hmgb3.L, Hmgb3-prov protein in Xenopus laevis

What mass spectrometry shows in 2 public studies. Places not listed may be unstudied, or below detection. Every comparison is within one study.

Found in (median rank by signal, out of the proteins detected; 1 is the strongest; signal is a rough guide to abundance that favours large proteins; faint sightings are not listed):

* oocytes	#700 of 5100 (1 study)

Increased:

* chromatin-bound proteins from sperm chromatin incubated in Xenopus laevis egg extract; UV-C (2000 J/m2) treated vs untreated sperm chromatin, both in mock-depleted extract: 4.3x (n=4)
* chromatin-bound proteins from sperm chromatin incubated in Xenopus laevis egg extract; Rev1 depletion vs mock depletion, on UV-C treated sperm chromatin: 1.7x (n=4)